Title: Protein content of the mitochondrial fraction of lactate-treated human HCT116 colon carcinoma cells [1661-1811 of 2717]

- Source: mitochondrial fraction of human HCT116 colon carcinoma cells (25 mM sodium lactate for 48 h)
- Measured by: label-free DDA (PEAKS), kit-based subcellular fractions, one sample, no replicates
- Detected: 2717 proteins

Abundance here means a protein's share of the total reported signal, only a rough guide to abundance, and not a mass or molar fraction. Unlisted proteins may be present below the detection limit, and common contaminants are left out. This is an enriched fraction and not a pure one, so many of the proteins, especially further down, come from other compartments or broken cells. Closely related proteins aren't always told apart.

1661. NUP62 (Nuclear pore glycoprotein p62) — 13 ppm
1662. IDH3G (Isocitrate dehydrogenase [NAD] subunit gamma, mitochondrial) — 13 ppm
1663. FGFR4 (Fibroblast growth factor receptor 4) — 13 ppm
1664. BAG6 (Large proline-rich protein BAG6) — 13 ppm
1665. DDR1 (Epithelial discoidin domain-containing receptor 1) — 13 ppm
1666. DDX28 (Probable ATP-dependent RNA helicase DDX28) — 12 ppm
1667. NAT14 (Probable N-acetyltransferase 14) — 12 ppm
1668. ELOB (Elongin-B) — 12 ppm
1669. PRRC2A (Protein PRRC2A) — 12 ppm
1670. BLVRB (Flavin reductase (NADPH)) — 12 ppm
1671. ERP29 (Endoplasmic reticulum resident protein 29) — 12 ppm
1672. IDH1 (Isocitrate dehydrogenase [NADP] cytoplasmic) — 12 ppm
1673. MYO18B (Unconventional myosin-XVIIIb) — 12 ppm
1674. VWA8 (von Willebrand factor A domain-containing protein 8) — 12 ppm
1675. YARS1 (Tyrosine--tRNA ligase, cytoplasmic) — 12 ppm
1676. ETF1 (Eukaryotic peptide chain release factor subunit 1) — 12 ppm
1677. CTTN (Src substrate cortactin) — 12 ppm
1678. SLC35B2 (Adenosine 3'-phospho 5'-phosphosulfate transporter 1) — 12 ppm
1679. QPCTL (Glutaminyl-peptide cyclotransferase-like protein) — 12 ppm
1680. RO60 (RNA-binding protein RO60) — 12 ppm
1681. PSME1 (Proteasome activator complex subunit 1) — 12 ppm
1682. BID (BH3-interacting domain death agonist) — 12 ppm
1683. STRN3 (Striatin-3) — 12 ppm
1684. ZNF207 (BUB3-interacting and GLEBS motif-containing protein ZNF207) — 12 ppm
1685. CCDC124 (Coiled-coil domain-containing protein 124) — 12 ppm
1686. GATD3 (Glutamine amidotransferase-like class 1 domain-containing protein 3, mitochondrial) — 12 ppm
1687. PITRM1 (Presequence protease, mitochondrial) — 12 ppm
1688. SRSF2 (Serine/arginine-rich splicing factor 2) — 12 ppm
1689. NUP160 (Nuclear pore complex protein Nup160) — 12 ppm
1690. ABHD16A (Phosphatidylserine lipase ABHD16A) — 12 ppm
1691. SLC12A2 (Solute carrier family 12 member 2) — 12 ppm
1692. SRSF11 (Serine/arginine-rich splicing factor 11) — 12 ppm
1693. MYH14 (Myosin-14) — 12 ppm
1694. UBE2I (SUMO-conjugating enzyme UBC9) — 12 ppm
1695. DNAJC16 (DnaJ homolog subfamily C member 16) — 12 ppm
1696. SLC39A11 (Zinc transporter ZIP11) — 12 ppm
1697. PPOX (Protoporphyrinogen oxidase) — 12 ppm
1698. TAP2 (Antigen peptide transporter 2) — 12 ppm
1699. TXNL1 (Thioredoxin-like protein 1) — 12 ppm
1700. EDF1 (Endothelial differentiation-related factor 1) — 12 ppm
1701. PGS1 (CDP-diacylglycerol--glycerol-3-phosphate 3-phosphatidyltransferase, mitochondrial) — 12 ppm
1702. TMED3 (Transmembrane emp24 domain-containing protein 3) — 12 ppm
1703. PIN4 (Peptidyl-prolyl cis-trans isomerase NIMA-interacting 4) — 12 ppm
1704. ATP2C1 (Calcium-transporting ATPase type 2C member 1) — 11 ppm
1705. STK24 (Serine/threonine-protein kinase 24) — 11 ppm
1706. ALDH2 (Aldehyde dehydrogenase, mitochondrial) — 11 ppm
1707. PCMT1 (Protein-L-isoaspartate(D-aspartate) O-methyltransferase) — 11 ppm
1708. EPS8L2 (Epidermal growth factor receptor kinase substrate 8-like protein 2) — 11 ppm
1709. DNM1L (Dynamin-1-like protein) — 11 ppm
1710. GAR1 (H/ACA ribonucleoprotein complex subunit 1) — 11 ppm
1711. CTPS1 (CTP synthase 1) — 11 ppm
1712. EIF3G (Eukaryotic translation initiation factor 3 subunit G) — 11 ppm
1713. CEP290 (Centrosomal protein of 290 kDa) — 11 ppm
1714. IPO9 (Importin-9) — 11 ppm
1715. PPP1R13L (RelA-associated inhibitor) — 11 ppm
1716. SYVN1 (E3 ubiquitin-protein ligase synoviolin) — 11 ppm
1717. SEC23IP (SEC23-interacting protein) — 11 ppm
1718. ASS1 (Argininosuccinate synthase) — 11 ppm
1719. NAA15 (N-alpha-acetyltransferase 15, NatA auxiliary subunit) — 11 ppm
1720. VTA1 (Vacuolar protein sorting-associated protein VTA1 homolog) — 11 ppm
1721. AP1B1 (AP-1 complex subunit beta-1) — 11 ppm
1722. MDK (Midkine) — 11 ppm
1723. USP39 (Ubiquitin carboxyl-terminal hydrolase 39) — 11 ppm
1724. ERP44 (Endoplasmic reticulum resident protein 44) — 11 ppm
1725. UFD1 (Ubiquitin recognition factor in ER-associated degradation protein 1) — 11 ppm
1726. CAMK2G (Calcium/calmodulin-dependent protein kinase type II subunit gamma) — 11 ppm
1727. CD99 (CD99 antigen) — 11 ppm
1728. ERLEC1 (Endoplasmic reticulum lectin 1) — 11 ppm
1729. YLPM1 (YLP motif-containing protein 1) — 11 ppm
1730. DCBLD2 (Discoidin, CUB and LCCL domain-containing protein 2) — 11 ppm
1731. FARSB (Phenylalanine--tRNA ligase beta subunit) — 11 ppm
1732. LIG3 (DNA ligase 3) — 11 ppm
1733. FECH (Ferrochelatase, mitochondrial) — 11 ppm
1734. MRPS21 (Small ribosomal subunit protein bS21m) — 11 ppm
1735. GOLGA5 (Golgin subfamily A member 5) — 11 ppm
1736. PLAUR (Urokinase plasminogen activator surface receptor) — 11 ppm
1737. ADAM9 (Disintegrin and metalloproteinase domain-containing protein 9) — 11 ppm
1738. MRPS33 (Small ribosomal subunit protein mS33) — 11 ppm
1739. RRP1B (Ribosomal RNA processing protein 1 homolog B) — 11 ppm
1740. RAB6B (Ras-related protein Rab-6B) — 11 ppm
1741. MRPS14 (Small ribosomal subunit protein uS14m) — 11 ppm
1742. THEM6 (Protein THEM6) — 11 ppm
1743. ACOT13 (Acyl-coenzyme A thioesterase 13) — 11 ppm
1744. CORO1B (Coronin-1B) — 11 ppm
1745. SNX3 (Sorting nexin-3) — 10 ppm
1746. ALG5 (Dolichyl-phosphate beta-glucosyltransferase) — 10 ppm
1747. BCCIP (BRCA2 and CDKN1A-interacting protein) — 10 ppm
1748. PSPC1 (Paraspeckle component 1) — 10 ppm
1749. DHX29 (ATP-dependent RNA helicase DHX29) — 10 ppm
1750. TMEM161A (Transmembrane protein 161A) — 10 ppm
1751. PSMA5 (Proteasome subunit alpha type-5) — 10 ppm
1752. PLOD3 (Multifunctional procollagen lysine hydroxylase and glycosyltransferase LH3) — 10 ppm
1753. CUX1 (Homeobox protein cut-like 1) — 10 ppm
1754. RAB8B (Ras-related protein Rab-8B) — 10 ppm
1755. MCM3 (DNA replication licensing factor MCM3) — 10 ppm
1756. SCD5 (Stearoyl-CoA desaturase 5) — 10 ppm
1757. BRD4 (Bromodomain-containing protein 4) — 10 ppm
1758. METAP2 (Methionine aminopeptidase 2) — 10 ppm
1759. PTPN23 (Tyrosine-protein phosphatase non-receptor type 23) — 10 ppm
1760. SNW1 (SNW domain-containing protein 1) — 10 ppm
1761. VANGL1 (Vang-like protein 1) — 10 ppm
1762. EIF4A2 (Eukaryotic initiation factor 4A-II) — 10 ppm
1763. PTP4A1 (Protein tyrosine phosphatase type IVA 1) — 10 ppm
1764. SLC25A36 (Solute carrier family 25 member 36) — 10 ppm
1765. SNRNP40 (U5 small nuclear ribonucleoprotein 40 kDa protein) — 10 ppm
1766. HTATSF1 (17S U2 SnRNP complex component HTATSF1) — 10 ppm
1767. PAK4 (Serine/threonine-protein kinase PAK 4) — 10 ppm
1768. PI4K2A (Phosphatidylinositol 4-kinase type 2-alpha) — 10 ppm
1769. XPC (DNA repair protein complementing XP-C cells) — 10 ppm
1770. EHD1 (EH domain-containing protein 1) — 10 ppm
1771. DNAJC3 (DnaJ homolog subfamily C member 3) — 10 ppm
1772. STMP1 (Short transmembrane mitochondrial protein 1) — 10 ppm
1773. XPO5 (Exportin-5) — 10 ppm
1774. CNN2 (Calponin-2) — 10 ppm
1775. DDX24 (ATP-dependent RNA helicase DDX24) — 10 ppm
1776. CDC37 (Hsp90 co-chaperone Cdc37) — 9.9 ppm
1777. MTO1 (5-taurinomethyluridine-[tRNA] synthase subunit MTO1, mitochondrial) — 9.9 ppm
1778. DARS2 (Aspartate--tRNA ligase, mitochondrial) — 9.9 ppm
1779. STX4 (Syntaxin-4) — 9.9 ppm
1780. TMA16 (Translation machinery-associated protein 16) — 9.8 ppm
1781. SLC38A1 (Sodium-coupled neutral amino acid symporter 1) — 9.8 ppm
1782. TPM3 (Tropomyosin alpha-3 chain) — 9.8 ppm
1783. YIPF3 (Protein YIPF3) — 9.8 ppm
1784. NFKB2 (Nuclear factor NF-kappa-B p100 subunit) — 9.8 ppm
1785. RRM1 (Ribonucleoside-diphosphate reductase large subunit) — 9.7 ppm
1786. KDELR2 (ER lumen protein-retaining receptor 2) — 9.7 ppm
1787. SIGMAR1 (Sigma non-opioid intracellular receptor 1) — 9.7 ppm
1788. MRPS18C (Small ribosomal subunit protein bS18m) — 9.7 ppm
1789. HIBADH (3-hydroxyisobutyrate dehydrogenase, mitochondrial) — 9.7 ppm
1790. ASAH1 (Acid ceramidase) — 9.7 ppm
1791. HTATIP2 (Protein HTATIP2) — 9.7 ppm
1792. NCSTN (Nicastrin) — 9.6 ppm
1793. FAM98B (Protein FAM98B) — 9.6 ppm
1794. INF2 (Inverted formin-2) — 9.6 ppm
1795. EMC6 (ER membrane protein complex subunit 6) — 9.6 ppm
1796. PDLIM7 (PDZ and LIM domain protein 7) — 9.5 ppm
1797. CYFIP1 (Cytoplasmic FMR1-interacting protein 1) — 9.5 ppm
1798. CD40 (Tumor necrosis factor receptor superfamily member 5) — 9.5 ppm
1799. CLK3 (Dual specificity protein kinase CLK3) — 9.5 ppm
1800. C2CD2 (C2 domain-containing protein 2) — 9.4 ppm
1801. MAP1S (Microtubule-associated protein 1S) — 9.3 ppm
1802. NDRG3 (Protein NDRG3) — 9.3 ppm
1803. FYCO1 (FYVE and coiled-coil domain-containing protein 1) — 9.3 ppm
1804. SCAMP2 (Secretory carrier-associated membrane protein 2) — 9.2 ppm
1805. NSUN4 (5-cytosine rRNA methyltransferase NSUN4) — 9.2 ppm
1806. MCM5 (DNA replication licensing factor MCM5) — 9.2 ppm
1807. UNG (Uracil-DNA glycosylase) — 9.2 ppm
1808. MSI2 (RNA-binding protein Musashi homolog 2) — 9.2 ppm
1809. LDAH (Lipid droplet-associated hydrolase) — 9.2 ppm
1810. EPHA7 (Ephrin type-A receptor 7) — 9.1 ppm
1811. ACSF3 (Malonate--CoA ligase ACSF3, mitochondrial) — 9.1 ppm